Protein abundance in human Ramos B lymphoma cells [1-254 of 2542]

Ramos is a human B cell line derived from a Burkitt lymphoma and is used as a model of B cell antigen receptor signalling. Wild-type cells and a CRISPR knockout clone lacking the serine/threonine kinase PKCδ were grown with SILAC isotope labels and briefly serum-starved. Their total proteome was digested and measured, and the wild-type and knockout cells are pooled here to describe what the cells contain. The study asks how PKCδ phosphorylates the B cell surface protein CD20 and links it to the microtubule network.

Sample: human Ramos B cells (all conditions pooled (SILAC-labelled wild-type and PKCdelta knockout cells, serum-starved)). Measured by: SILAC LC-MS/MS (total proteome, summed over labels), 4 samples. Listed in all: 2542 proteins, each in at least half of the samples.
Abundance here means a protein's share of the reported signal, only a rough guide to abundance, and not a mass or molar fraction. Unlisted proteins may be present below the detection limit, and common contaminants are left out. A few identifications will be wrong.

| Gene | Protein | Share (%) |
| --- | --- | --- |
| ACTB | Actin, cytoplasmic 1 | 6.5 |
| EEF1A1/EEF1A1P5 | Elongation factor 1-alpha 1 | 3.8 |
| H4C1 | Histone H4 | 3.6 |
| GAPDH | Glyceraldehyde-3-phosphate dehydrogenase | 3.4 |
| H2BC14/H2BC15/H2BC9/… | Histone H2B type 1-M | 2.5 |
| HSPD1 | 60 kDa heat shock protein, mitochondrial | 2.5 |
| H2AC14/H2AC12/H2AJ/… | Histone H2A type 1-J | 2.3 |
| HSP90AA1 | Heat shock protein HSP 90-alpha | 1.9 |
| TUBB4B | Tubulin beta-4B chain | 1.8 |
| HSPA8 | Heat shock cognate 71 kDa protein | 1.5 |
| ENO1 | Alpha-enolase | 1.5 |
| H3C15 | Histone H3.2 | 1.4 |
| TUBA1B | Tubulin alpha-1B chain | 1.4 |
| EEF2 | Elongation factor 2 | 1.3 |
| PKM | Pyruvate kinase PKM | 1.2 |
| HSP90AB1 | Heat shock protein HSP 90-beta | 1 |
| PPIA | Peptidyl-prolyl cis-trans isomerase A | 0.8 |
| LCP1 | Plastin-2 | 0.78 |
| LDHA | L-lactate dehydrogenase A chain | 0.73 |
| ATP5F1B | ATP synthase F(1) complex subunit beta, mitochondrial | 0.72 |
| LDHB | L-lactate dehydrogenase B chain | 0.72 |
| NCL | Nucleolin | 0.71 |
| HSPA9 | Stress-70 protein, mitochondrial | 0.71 |
| H1-5 | Histone H1.5 | 0.6 |
| RPS27A/UBC | Ubiquitin-ribosomal protein eS31 fusion protein | 0.59 |
| ALDOA | Fructose-bisphosphate aldolase A | 0.58 |
| YWHAZ | 14-3-3 protein zeta/delta | 0.54 |
| HSPE1 | 10 kDa heat shock protein, mitochondrial | 0.54 |
| GSTP1 | Glutathione S-transferase P | 0.52 |
| ATP5F1A | ATP synthase F(1) complex subunit alpha, mitochondrial | 0.51 |
| PRDX1 | Peroxiredoxin-1 | 0.51 |
| HNRNPK | Heterogeneous nuclear ribonucleoprotein K | 0.5 |
| HNRNPA2B1 | Heterogeneous nuclear ribonucleoproteins A2/B1 | 0.49 |
| HNRNPC | Heterogeneous nuclear ribonucleoproteins C1/C2 | 0.46 |
| TPI1 | Triosephosphate isomerase | 0.45 |
| NME2/NME2P1 | Nucleoside diphosphate kinase B | 0.43 |
| TUBB | Tubulin beta chain | 0.43 |
| NPM1 | Nucleophosmin | 0.42 |
| HMGB1/HMGB1P1 | High mobility group protein B1 | 0.41 |
| CCT8 | T-complex protein 1 subunit theta | 0.39 |
| HNRNPU | Heterogeneous nuclear ribonucleoprotein U | 0.38 |
| PGK1 | Phosphoglycerate kinase 1 | 0.37 |
| RPS4X | Small ribosomal subunit protein eS4, X isoform | 0.36 |
| EEF1G | Elongation factor 1-gamma | 0.36 |
| CFL1 | Cofilin-1 | 0.35 |
| CCT2 | T-complex protein 1 subunit beta | 0.35 |
| HNRNPA1/HNRNPA1L3 | Heterogeneous nuclear ribonucleoprotein A1 | 0.35 |
| RPL4 | Large ribosomal subunit protein uL4 | 0.34 |
| CSE1L | Exportin-2 | 0.34 |
| RPS3 | Small ribosomal subunit protein uS3 | 0.33 |
| FASN | Fatty acid synthase | 0.32 |
| HSPA5 | Endoplasmic reticulum chaperone BiP | 0.32 |
| CCT3 | T-complex protein 1 subunit gamma | 0.32 |
| CCT7 | T-complex protein 1 subunit eta | 0.31 |
| RAN | GTP-binding nuclear protein Ran | 0.3 |
| MDH2 | Malate dehydrogenase, mitochondrial | 0.3 |
| TCP1 | T-complex protein 1 subunit alpha | 0.3 |
| CCT4 | T-complex protein 1 subunit delta | 0.3 |
| RPSA/RPSA2 | Small ribosomal subunit protein uS2 | 0.3 |
| SLC25A6 | ADP/ATP translocase 3 | 0.29 |
| RPS3A | Small ribosomal subunit protein eS1 | 0.29 |
| CCT5 | T-complex protein 1 subunit epsilon | 0.28 |
| TKT | Transketolase | 0.28 |
| GPI | Glucose-6-phosphate isomerase | 0.27 |
| EIF4A1 | Eukaryotic initiation factor 4A-I | 0.27 |
| XRCC6 | X-ray repair cross-complementing protein 6 | 0.26 |
| HNRNPM | Heterogeneous nuclear ribonucleoprotein M | 0.26 |
| CCT6A | T-complex protein 1 subunit zeta | 0.26 |
| PABPC1 | Polyadenylate-binding protein 1 | 0.26 |
| RPS9 | Small ribosomal subunit protein uS4 | 0.26 |
| RPL6 | Large ribosomal subunit protein eL6 | 0.26 |
| PARP1 | Poly [ADP-ribose] polymerase 1 | 0.24 |
| CLTC | Clathrin heavy chain 1 | 0.24 |
| PPA1 | Inorganic pyrophosphatase | 0.24 |
| DDX21 | Nucleolar RNA helicase 2 | 0.23 |
| H2BC21/H2BC3/H2BC17/… | Histone H2B type 2-E | 0.23 |
| RPL5 | Large ribosomal subunit protein uL18 | 0.23 |
| RPL7A | Large ribosomal subunit protein eL8 | 0.23 |
| DDX5 | Probable ATP-dependent RNA helicase DDX5 | 0.23 |
| RPL18 | Large ribosomal subunit protein eL18 | 0.22 |
| RPLP0/RPLP0P6 | Large ribosomal subunit protein uL10 | 0.22 |
| PLCG2 | 1-phosphatidylinositol 4,5-bisphosphate phosphodiesterase gamma-2 | 0.22 |
| PDIA3 | Protein disulfide-isomerase A3 | 0.22 |
| UBA1 | Ubiquitin-like modifier-activating enzyme 1 | 0.22 |
| PA2G4 | Proliferation-associated protein 2G4 | 0.22 |
| RPS8 | Small ribosomal subunit protein eS8 | 0.22 |
| RPLP2 | Large ribosomal subunit protein P2 | 0.21 |
| CORO1A | Coronin-1A | 0.21 |
| GDI2 | Rab GDP dissociation inhibitor beta | 0.21 |
| MSN | Moesin | 0.21 |
| XRCC5 | X-ray repair cross-complementing protein 5 | 0.21 |
| PAICS | Bifunctional phosphoribosylaminoimidazole carboxylase/phosphoribosylaminoimidazole succinocarboxamide synthetase | 0.2 |
| RPS2 | Small ribosomal subunit protein uS5 | 0.2 |
| SFPQ | Splicing factor, proline- and glutamine-rich | 0.2 |
| SHMT2 | Serine hydroxymethyltransferase, mitochondrial | 0.2 |
| RPL8 | Large ribosomal subunit protein uL2 | 0.19 |
| MATR3 | Matrin-3 | 0.19 |
| HNRNPD | Heterogeneous nuclear ribonucleoprotein D0 | 0.19 |
| RPS11 | Small ribosomal subunit protein uS17 | 0.19 |
| DDX39B | Spliceosome RNA helicase DDX39B | 0.19 |
| DHX9 | ATP-dependent RNA helicase A | 0.19 |
| RPL10A | Large ribosomal subunit protein uL1 | 0.18 |
| RPS16 | Small ribosomal subunit protein uS9 | 0.18 |
| GOT2 | Aspartate aminotransferase, mitochondrial | 0.18 |
| RPS13 | Small ribosomal subunit protein uS15 | 0.17 |
| H1-4 | Histone H1.4 | 0.17 |
| RPL3 | Large ribosomal subunit protein uL3 | 0.17 |
| HNRNPA3 | Heterogeneous nuclear ribonucleoprotein A3 | 0.17 |
| VDAC1 | Non-selective voltage-gated ion channel VDAC1 | 0.17 |
| RPS12 | Small ribosomal subunit protein eS12 | 0.17 |
| HNRNPH1 | Heterogeneous nuclear ribonucleoprotein H | 0.17 |
| YWHAQ | 14-3-3 protein theta | 0.16 |
| FABP5 | Fatty acid-binding protein 5 | 0.16 |
| PFN1 | Profilin-1 | 0.16 |
| RPL7 | Large ribosomal subunit protein uL30 | 0.16 |
| PCBP1 | Poly(rC)-binding protein 1 | 0.16 |
| EEF1A2 | Elongation factor 1-alpha 2 | 0.15 |
| RACK1 | Small ribosomal subunit protein RACK1 | 0.15 |
| MYH9 | Myosin-9 | 0.15 |
| PRDX2 | Peroxiredoxin-2 | 0.15 |
| TUFM | Elongation factor Tu, mitochondrial | 0.15 |
| LRPPRC | Leucine-rich PPR motif-containing protein, mitochondrial | 0.15 |
| KPNB1 | Importin subunit beta-1 | 0.15 |
| RPL14 | Large ribosomal subunit protein eL14 | 0.15 |
| PHB1 | Prohibitin 1 | 0.15 |
| VDAC2 | Non-selective voltage-gated ion channel VDAC2 | 0.15 |
| HSPH1 | Heat shock protein 105 kDa | 0.14 |
| PGAM1 | Phosphoglycerate mutase 1 | 0.14 |
| RPS7 | Small ribosomal subunit protein eS7 | 0.14 |
| DDX3X | ATP-dependent RNA helicase DDX3X | 0.14 |
| ANXA6 | Annexin A6 | 0.14 |
| RPS18 | Small ribosomal subunit protein uS13 | 0.14 |
| AHCY | Adenosylhomocysteinase | 0.14 |
| RPL27 | Large ribosomal subunit protein eL27 | 0.14 |
| PTBP1 | Polypyrimidine tract-binding protein 1 | 0.14 |
| MIF | Macrophage migration inhibitory factor | 0.14 |
| ARHGDIB | Rho GDP-dissociation inhibitor 2 | 0.13 |
| RPS10/RPS10P5 | Small ribosomal subunit protein eS10 | 0.13 |
| YWHAE | 14-3-3 protein epsilon | 0.13 |
| PHB2 | Prohibitin-2 | 0.13 |
| RPL17 | Large ribosomal subunit protein uL22 | 0.13 |
| VCP | Transitional endoplasmic reticulum ATPase | 0.13 |
| PARK7 | Parkinson disease protein 7 | 0.13 |
| RPL12 | Large ribosomal subunit protein uL11 | 0.13 |
| PRKDC | DNA-dependent protein kinase catalytic subunit | 0.12 |
| YBX1 | Y-box-binding protein 1 | 0.12 |
| NAP1L1 | Nucleosome assembly protein 1-like 1 | 0.12 |
| EIF5A/EIF5AL1 | Eukaryotic translation initiation factor 5A-1 | 0.12 |
| RPL10 | Large ribosomal subunit protein uL16 | 0.12 |
| RPL23A | Large ribosomal subunit protein uL23 | 0.12 |
| HNRNPL | Heterogeneous nuclear ribonucleoprotein L | 0.12 |
| EZR | Ezrin | 0.12 |
| RPS20 | Small ribosomal subunit protein uS10 | 0.12 |
| RPS5 | Small ribosomal subunit protein uS7 | 0.12 |
| HINT1 | Adenosine 5'-monophosphoramidase HINT1 | 0.12 |
| RPS25 | Small ribosomal subunit protein eS25 | 0.11 |
| ILF3 | Interleukin enhancer-binding factor 3 | 0.11 |
| HADHA | Trifunctional enzyme subunit alpha, mitochondrial | 0.11 |
| ACADM | Medium-chain specific acyl-CoA dehydrogenase, mitochondrial | 0.11 |
| PCBP2 | Poly(rC)-binding protein 2 | 0.11 |
| SLC25A5 | ADP/ATP translocase 2 | 0.11 |
| STIP1 | Stress-induced-phosphoprotein 1 | 0.11 |
| CALM3/CALM2/CALM1 | Calmodulin-3 | 0.11 |
| PTPN6 | Tyrosine-protein phosphatase non-receptor type 6 | 0.11 |
| MTHFD1 | C-1-tetrahydrofolate synthase, cytoplasmic | 0.11 |
| RPL13 | Large ribosomal subunit protein eL13 | 0.11 |
| KARS1 | Lysine--tRNA ligase | 0.11 |
| SPTBN1 | Spectrin beta chain, non-erythrocytic 1 | 0.11 |
| HNRNPAB | Heterogeneous nuclear ribonucleoprotein A/B | 0.11 |
| RPL23 | Large ribosomal subunit protein uL14 | 0.1 |
| MCM3 | DNA replication licensing factor MCM3 | 0.1 |
| ACLY | ATP-citrate synthase | 0.1 |
| SOD1 | Superoxide dismutase [Cu-Zn] | 0.1 |
| PDIA6 | Protein disulfide-isomerase A6 | 0.1 |
| RUVBL1 | RuvB-like 1 | 0.1 |
| ANP32A | Acidic leucine-rich nuclear phosphoprotein 32 family member A | 0.1 |
| RPL9 | Large ribosomal subunit protein uL6 | 0.1 |
| HMGB2 | High mobility group protein B2 | 0.1 |
| HNRNPR | Heterogeneous nuclear ribonucleoprotein R | 0.1 |
| NASP | Nuclear autoantigenic sperm protein | 0.1 |
| NONO | Non-POU domain-containing octamer-binding protein | 0.099 |
| EEF1B2 | Elongation factor 1-beta | 0.098 |
| HSPA4 | Heat shock 70 kDa protein 4 | 0.098 |
| SYNCRIP | Heterogeneous nuclear ribonucleoprotein Q | 0.098 |
| RPL24 | Large ribosomal subunit protein eL24 | 0.098 |
| SSB | Lupus La protein | 0.098 |
| CHORDC1 | Cysteine and histidine-rich domain-containing protein 1 | 0.097 |
| PCNA | Proliferating cell nuclear antigen | 0.095 |
| WARS1 | Tryptophan--tRNA ligase, cytoplasmic | 0.095 |
| RPS15A | Small ribosomal subunit protein uS8 | 0.095 |
| RUVBL2 | RuvB-like 2 | 0.094 |
| RPL30 | Large ribosomal subunit protein eL30 | 0.093 |
| EIF3A | Eukaryotic translation initiation factor 3 subunit A | 0.093 |
| RPL13A | Large ribosomal subunit protein uL13 | 0.092 |
| RPS17 | Small ribosomal subunit protein eS17 | 0.092 |
| RPL11 | Large ribosomal subunit protein uL5 | 0.092 |
| ATIC | Bifunctional purine biosynthesis protein ATIC | 0.092 |
| MCM6 | DNA replication licensing factor MCM6 | 0.091 |
| MCM7 | DNA replication licensing factor MCM7 | 0.09 |
| ILF2 | Interleukin enhancer-binding factor 2 | 0.09 |
| DYNC1H1 | Cytoplasmic dynein 1 heavy chain 1 | 0.089 |
| RPL31 | Large ribosomal subunit protein eL31 | 0.089 |
| RPS14 | Small ribosomal subunit protein uS11 | 0.088 |
| HNRNPF | Heterogeneous nuclear ribonucleoprotein F | 0.087 |
| RPS6 | Small ribosomal subunit protein eS6 | 0.086 |
| IARS1 | Isoleucine--tRNA ligase, cytoplasmic | 0.086 |
| TXN | Thioredoxin | 0.085 |
| RPS19 | Small ribosomal subunit protein eS19 | 0.085 |
| PRDX3 | Thioredoxin-dependent peroxide reductase, mitochondrial | 0.085 |
| RPL32 | Large ribosomal subunit protein eL32 | 0.084 |
| TPM3 | Tropomyosin alpha-3 chain | 0.084 |
| SLC25A3 | Solute carrier family 25 member 3 | 0.082 |
| IMPDH2 | Inosine-5'-monophosphate dehydrogenase 2 | 0.082 |
| CS | Citrate synthase, mitochondrial | 0.082 |
| MACROH2A1 | Core histone macro-H2A.1 | 0.081 |
| ACAT2 | Acetyl-CoA acetyltransferase, cytosolic | 0.081 |
| MCM5 | DNA replication licensing factor MCM5 | 0.08 |
| PTGES3 | Prostaglandin E synthase 3 | 0.08 |
| ATP5PO | ATP synthase peripheral stalk subunit OSCP, mitochondrial | 0.08 |
| MCM2 | DNA replication licensing factor MCM2 | 0.079 |
| HSPA1B/HSPA1A | Heat shock 70 kDa protein 1B | 0.077 |
| RPL36 | Large ribosomal subunit protein eL36 | 0.075 |
| YWHAG | 14-3-3 protein gamma | 0.075 |
| CLIC1 | Chloride intracellular channel protein 1 | 0.075 |
| YWHAB | 14-3-3 protein beta/alpha | 0.073 |
| CAD | Multifunctional protein CAD | 0.073 |
| KHSRP | Far upstream element-binding protein 2 | 0.073 |
| RARS1 | Arginine--tRNA ligase, cytoplasmic | 0.072 |
| RPL38 | Large ribosomal subunit protein eL38 | 0.072 |
| PPP2R1A | Serine/threonine-protein phosphatase 2A 65 kDa regulatory subunit A alpha isoform | 0.071 |
| EIF2S3/EIF2S3B | Eukaryotic translation initiation factor 2 subunit 3 | 0.071 |
| ATP1A1 | Sodium/potassium-transporting ATPase subunit alpha-1 | 0.07 |
| LAP3 | Cytosol aminopeptidase | 0.07 |
| RSL1D1 | Ribosomal L1 domain-containing protein 1 | 0.07 |
| ACTN4 | Alpha-actinin-4 | 0.069 |
| MCM4 | DNA replication licensing factor MCM4 | 0.069 |
| DUT | Deoxyuridine 5'-triphosphate nucleotidohydrolase, mitochondrial | 0.068 |
| RPL26 | Large ribosomal subunit protein uL24 | 0.068 |
| EIF4G1 | Eukaryotic translation initiation factor 4 gamma 1 | 0.068 |
| G3BP1 | Ras GTPase-activating protein-binding protein 1 | 0.067 |
| RPL18A | Large ribosomal subunit protein eL20 | 0.067 |
| HNRNPA0 | Heterogeneous nuclear ribonucleoprotein A0 | 0.067 |
| SRSF3 | Serine/arginine-rich splicing factor 3 | 0.067 |
| EPRS1 | Bifunctional glutamate/proline--tRNA ligase | 0.066 |
| NACA | Nascent polypeptide-associated complex subunit alpha | 0.066 |
| TRIM28 | Transcription intermediary factor 1-beta | 0.066 |
| ACO2 | Aconitate hydratase, mitochondrial | 0.066 |
| GLRX3 | Glutaredoxin-3 | 0.066 |
| TPT1 | Translationally-controlled tumor protein | 0.066 |
| HSP90B1 | Endoplasmin | 0.065 |
| RPS24 | Small ribosomal subunit protein eS24 | 0.065 |
| RBMX | RNA-binding motif protein, X chromosome | 0.065 |
| RCC2 | Protein RCC2 | 0.065 |
| RPL35 | Large ribosomal subunit protein uL29 | 0.065 |

The most abundant proteins are cytoplasmic actin, elongation factor 1-alpha, core histones, glycolytic enzymes such as GAPDH, enolase and pyruvate kinase, and chaperones including HSP90 and mitochondrial HSP60. Plastin-2 (LCP1), an actin-bundling protein of white blood cells, ranks among the top twenty.